# Protein changes in chicken DF-1 fibroblasts 8 hours after infectious bursal disease virus infection

Chicken DF-1 fibroblasts were infected at high multiplicity with the attenuated infectious bursal disease virus (IBDV) vaccine strain PBG98 and compared with mock-infected cells after 8 hours using triple SILAC labelling. IBDV is a birnavirus with a bisegmented double-stranded RNA genome, and this strain strongly induces innate antiviral responses in cultured cells.

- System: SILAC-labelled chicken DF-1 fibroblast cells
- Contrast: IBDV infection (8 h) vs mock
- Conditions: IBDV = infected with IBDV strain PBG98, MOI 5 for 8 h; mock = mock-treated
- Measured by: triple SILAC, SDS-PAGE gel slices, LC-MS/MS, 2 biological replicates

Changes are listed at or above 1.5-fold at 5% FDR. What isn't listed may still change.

Of 2769 proteins compared, 14 were higher and 7 lower in “IBDV” than in “mock”.

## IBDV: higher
gene or accession,name,factor,q
NP_001307351.1,interferon-induced protein with tetratricopeptide repeats 5,9.7-fold,0.0007
XP_015132092.3,probable E3 ubiquitin-protein ligase HERC3 isoform X2,7.6-fold,0.0007
XP_015140431.3,"UMP-CMP kinase 2, mitochondrial",6.2-fold,0.0007
NP_001384376.1,59 kDa 2-5-oligoadenylate synthase-like protein,5.7-fold,0.0007
XP_417438.3,helicase with zinc finger domain 2,4.4-fold,0.03
XP_015139098.2,"interferon-induced, double-stranded RNA-activated protein kinase isoform X2",2.9-fold,0.007
XP_015152165.2,NFX1-type zinc finger-containing protein 1 isoform X1,2.8-fold,0.02
NP_001012589.2,integral membrane protein 2A,2.3-fold,0.03
XP_046799886.1,protein mono-ADP-ribosyltransferase PARP14,2.1-fold,0.03
XP_040559147.1,nucleolar RNA helicase 2 isoform X2,2.1-fold,0.03
XP_040509937.1,transforming growth factor beta activator LRRC32,2-fold,0.03
XP_015128483.2,RNA-binding protein 14 isoform X1,2-fold,0.03
NP_001012932.1,signal transducer and activator of transcription 1-alpha/beta,1.8-fold,0.05
XP_003641380.2,ubiquitin-conjugating enzyme E2 L5 isoform X2,1.8-fold,0.05

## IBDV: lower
gene or accession,protein name,factor,q
NP_001006529.2,plakophilin-4,7.8-fold,0.0007
XP_040506422.1,aspartoacylase isoform X2,4.6-fold,0.008
XP_025009195.2,DIS3-like exonuclease 2 isoform X3,2.8-fold,0.02
CALB2,Calretinin,2.4-fold,0.03
XP_040511725.1,importin-11 isoform X2,2.4-fold,0.03
XP_046797705.1,diphthine--ammonia ligase isoform X4,2.3-fold,0.03
XP_414533.3,vesicle transport protein SEC20,2.2-fold,0.05

The increased proteins are largely interferon-stimulated: IFIT5, HERC3, CMPK2, OASL, HELZ2, PKR, ZNFX1, PARP14 and STAT1, which overlaps closely with the response to interferon itself. Histones as a group tend to be lower in infected cells. Decreased proteins such as plakophilin-4, aspartoacylase and calretinin share no obvious pathway.